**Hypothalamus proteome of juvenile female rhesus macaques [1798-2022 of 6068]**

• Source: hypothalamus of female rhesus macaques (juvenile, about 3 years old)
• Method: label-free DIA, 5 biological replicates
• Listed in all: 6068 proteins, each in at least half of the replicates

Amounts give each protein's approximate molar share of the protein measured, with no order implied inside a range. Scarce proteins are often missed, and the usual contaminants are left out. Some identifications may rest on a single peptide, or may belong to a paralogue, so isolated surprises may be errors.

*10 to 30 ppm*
id,protein
A0A1D5Q3G2,
A0A1D5Q851,
A0A1D5Q8V1,
A0A1D5Q8Z6,
A0A1D5QA62,
A0A1D5QBY4,
A0A1D5QFL2,
A0A1D5QFL9,
A0A1D5QNC7,
A0A1D5QS47,
A0A1D5QS65,
A0A1D5QTZ3,
A0A1D5QU77,
A0A1D5QV07,
A0A1D5QVT3,
A0A1D5R0F8,
A0A1D5R2C0,
A0A1D5R525,
A0A1D5R5H5,
A0A1D5RC91,
A0A1D5RJP1,
AASDHPPT,L-aminoadipate-semialdehyde dehydrogenase-phosphopantetheinyl transferase
ABCE1,ATP-binding cassette sub-family E member 1
ABHD16A,Phosphatidylserine lipase ABHD16A
ACSBG1,Long-chain-fatty-acid--CoA ligase ACSBG1
ACSL3,long-chain-fatty-acid--CoA ligase
ACTN4,Actinin alpha 4
ACTR10,Actin-related protein 10
ACY1,Aminoacylase-1
ADAP1,Arf-GAP with dual PH domain-containing protein 1
AGPAT1,1-acyl-sn-glycerol-3-phosphate acyltransferase
AGPAT5,1-acyl-sn-glycerol-3-phosphate acyltransferase epsilon
AIP,peptidylprolyl isomerase
ALDH1L1,10-formyltetrahydrofolate dehydrogenase
ANK2,Ankyrin 2
ANKRD13D,Ankyrin repeat domain 13D
ANXA11,Annexin
APEX1,DNA repair nuclease/redox regulator APEX1
APRT,Adenine phosphoribosyltransferase
BRI3BP,BRI3-binding protein
BTF3L4,Transcription factor BTF3
BTK,Mitochondrial import inner membrane translocase subunit
CASK,Peripheral plasma membrane protein CASK
CCBL1,Kynurenine--oxoglutarate transaminase 1
CDV3,Protein CDV3 homolog isoform b
CHCHD7,Coiled-coil-helix-coiled-coil-helix domain-containing protein 7
CHMP1B,Charged multivesicular body protein 1b
CHPT1,Cholinephosphotransferase 1
CIT,Citron Rho-interacting kinase
CMBL,Carboxymethylenebutenolidase homolog
CNN3,Calponin
CORO2B,Coronin
CPNE5,Copine-5
CPT1A,"Carnitine O-palmitoyltransferase 1, liver isoform"
CRTC1,CREB-regulated transcription coactivator 1 isoform 1
CXADR,CXADR Ig-like cell adhesion molecule
D2HGDH,"D-2-hydroxyglutarate dehydrogenase, mitochondrial"
DGUOK,Deoxyguanosine kinase
DHRS11,Dehydrogenase/reductase SDR family member 11
DHX57,Putative ATP-dependent RNA helicase DHX57
DLGAP3,DLG associated protein 3
DNAJB11,DnaJ homolog subfamily B member 11
DNAJC11,DnaJ heat shock protein family (Hsp40) member C11
EGK_01019,G-protein coupled receptors family 1 profile domain-containing protein
EGK_01687,40S ribosomal protein S25
EGK_03797,Coenzyme Q-binding protein COQ10 START domain-containing protein
EGK_04723,Disintegrin and metalloproteinase domain-containing protein 23
EGK_04823,Receptor-type tyrosine-protein phosphatase-like N
EGK_06487,Eukaryotic translation initiation factor 4 gamma 2
EGK_06945,Sodium channel regulatory subunit beta-4
EGK_08613,Carbonic anhydrase
EGK_10517,"Cytochrome c oxidase subunit 7A1, mitochondrial"
EGK_10871,U1 small nuclear ribonucleoprotein 70 kDa
EGK_11856,"Methylcrotonoyl-CoA carboxylase subunit alpha, mitochondrial"
EGK_13603,sn-1-specific diacylglycerol lipase ABHD11
EGK_14775,(3R)-3-hydroxyacyl-CoA dehydrogenase
EGK_14912,Tubulin-specific chaperone C
EGK_15656,Large ribosomal subunit protein uL6
EGK_18602,FHA domain-containing protein
EGK_19944,Phosphoglycerate mutase
EGK_20242,Hydroxyacyl-CoA dehydrogenase trifunctional multienzyme complex subunit beta
EIF2S1,Eukaryotic translation initiation factor 2 subunit 1
EIF3D,Eukaryotic translation initiation factor 3 subunit D
EIPR1,EARP and GARP complex-interacting protein 1
EML2,Echinoderm microtubule-associated protein-like 2 isoform 1
ENAH,Protein enabled homolog
ETHE1,"Persulfide dioxygenase ETHE1, mitochondrial"
F6TM49,
F7CDQ0,
F7CKN8,
F7D7L3,Ig-like domain-containing protein
F7DWN8,Isochorismatase domain containing 2
F7FET2,
F7FFN3,
F7FKY6,
F7FSF1,
F7GBC7,
F7GMK4,Ig-like domain-containing protein
F7GVM8,
FNBP1,Formin-binding protein 1
FXR1,RNA-binding protein FXR1
GABBR2,Gamma-aminobutyric acid type B receptor subunit 2
GART,Trifunctional purine biosynthetic protein adenosine-3
GATM,Glycine amidinotransferase
GCLC,Glutamate--cysteine ligase
GET4,Golgi to ER traffic protein 4 homolog
GFM1,"Elongation factor G, mitochondrial"
GGT7,Glutathione hydrolase
GIT1,ARF GTPase-activating protein GIT1 isoform 1
GIT2,GIT ArfGAP 2
GMPS,GMP synthase [glutamine-hydrolyzing]
GPR37,G protein-coupled receptor 37
GRIA2,Glutamate receptor
H9G2J7,
HSPB8,Heat shock protein beta-8
HTATIP2,Protein arginine N-methyltransferase 3
HUWE1,E3 ubiquitin-protein ligase HUWE1
I0FPP2,
IDH1,Isocitrate dehydrogenase [NADP]
ISCA2,"Iron-sulfur cluster assembly 2 homolog, mitochondrial"
JPT1,Jupiter microtubule associated homolog 1
KANSL1L,"Long-chain specific acyl-CoA dehydrogenase, mitochondrial"
LAMB2,Laminin subunit beta-2
LARS1,"Leucine--tRNA ligase, cytoplasmic"
LCMT1,Leucine carboxyl methyltransferase 1
LDHD,"Probable D-lactate dehydrogenase, mitochondrial"
LETMD1,LETM1 domain-containing protein 1 isoform 1
LMAN2,"Lectin, mannose binding 2"
LOC699924,pyrroline-5-carboxylate reductase
LOC705696,Eukaryotic translation initiation factor 3 subunit C
LOC717595,Metaxin-1
LRRC57,Leucine-rich repeat-containing protein 57
LSM12,LSM12 homolog
LSM7,U6 snRNA-associated Sm-like protein LSm7
MACROD2,Mono-ADP ribosylhydrolase 2
MADD,MAP kinase-activating death domain protein
MFF,Mitochondrial fission factor
MMAB,Corrinoid adenosyltransferase MMAB
MOCS2,Molybdopterin synthase sulfur carrier subunit
MPI,Mannose-6-phosphate isomerase
MPP1,55 kDa erythrocyte membrane protein
MPP2,MAGUK p55 scaffold protein 2
MSI1,RNA-binding protein Musashi homolog 1
MYH14,Myosin heavy chain 14
NDUFAF4,NADH dehydrogenase [ubiquinone] 1 alpha subcomplex assembly factor 4
NME3,Nucleoside diphosphate kinase
NMRAL1,NmrA-like family domain-containing protein 1
NRXN3,Neurexin-3
OSBP,Oxysterol-binding protein
PBXIP1,Pre-B-cell leukemia transcription factor-interacting protein 1
PDCD10,Programmed cell death 10
PFDN4,Prefoldin subunit 4
PHPT1,14 kDa phosphohistidine phosphatase
PIP4K2B,1-phosphatidylinositol-5-phosphate 4-kinase
PITPNB,Phosphatidylinositol transfer protein beta isoform
PITPNM1,Membrane-associated phosphatidylinositol transfer protein 1 isoform a
PPP1R1B,Protein phosphatase 1 regulatory subunit 1B
PREB,Prolactin regulatory element-binding protein
PRKAR1A,cAMP-dependent protein kinase type I-alpha regulatory subunit
PSMD3,26S proteasome non-ATPase regulatory subunit 3
PSMD7,26S proteasome non-ATPase regulatory subunit 7
PTGR2,Prostaglandin reductase 2
PURB,Purine rich element binding protein B
QKI,KH domain-containing RNA-binding protein QKI
QPRT,Nicotinate-nucleotide pyrophosphorylase [carboxylating]
RABIF,Guanine nucleotide exchange factor MSS4
RAP1A,small monomeric GTPase
RARS1,"Arginine--tRNA ligase, cytoplasmic"
RCN1,Reticulocalbin-1
RPL14,Large ribosomal subunit protein eL14
RPL4,Large ribosomal subunit protein uL4
RPL8,Large ribosomal subunit protein uL2
RTCA,RNA 3'-terminal phosphate cyclase
S100A13,Protein S100-A13
SCD5,Stearoyl-CoA desaturase 5
SCN2A,Sodium voltage-gated channel alpha subunit 2
SCN9A,Sodium channel protein
SEC62,Translocation protein SEC62
SERPINB1,Leukocyte elastase inhibitor
SIAE,Sialate O-acetylesterase
SLC25A23,Mitochondrial adenyl nucleotide antiporter SLC25A23
SLC27A4,Arachidonate--CoA ligase
SLC2A13,Proton myo-inositol cotransporter
SLC6A15,Transporter
SLC6A17,Transporter
SLC6A9,Sodium- and chloride-dependent glycine transporter 1
SLIT2,Slit homolog 2 protein
SORBS1,Sorbin and SH3 domain-containing protein 1 isoform 5
SPTBN2,Spectrin beta chain
SPTBN4,"Spectrin beta chain, brain 3 isoform sigma5"
SRR,Serine racemase
SSPN,Sarcospan
SSR1,Translocon-associated protein subunit alpha
STXBP5,Syntaxin-binding protein 5
SURF4,Surfeit locus protein 4
SYT2,Synaptotagmin
TAF4B,Transcription initiation factor TFIID subunit 4B
TAGLN,Transgelin
TBC1D24,TBC1 domain family member 24
TIAL1,TIA1 cytotoxic granule associated RNA binding protein like 1
TLN1,Talin 1
TMEM11,Transmembrane protein 11
TMEM126A,Transmembrane protein 126A
TMEM35A,Novel acetylcholine receptor chaperone
TMPO,Thymopoietin
TNRC18,Trinucleotide repeat containing 18
TPP2,Tripeptidyl-peptidase 2
TRAPPC3,Trafficking protein particle complex subunit
TRIM28,Transcription intermediary factor 1-beta
TTC39B,Tetratricopeptide repeat protein 39B
UBA6,Ubiquitin-like modifier-activating enzyme 6
UBE2Q2,E2 ubiquitin-conjugating enzyme
UBE2Z,Ubiquitin-conjugating enzyme E2 Z
UBFD1,Ubiquitin domain-containing protein UBFD1
USO1,General vesicular transport factor p115
USP4,Ubiquitin carboxyl-terminal hydrolase
VAC14,Protein VAC14 homolog
VARS1,Valine--tRNA ligase
WASF3,Wiskott-Aldrich syndrome protein family member
WBP2,WW domain binding protein 2
WDR47,WD repeat domain 47
XPO1,Exportin-1
YKT6,Synaptobrevin homolog YKT6
ZC2HC1A,Zinc finger C2HC domain-containing protein 1A
ZDHHC20,Palmitoyltransferase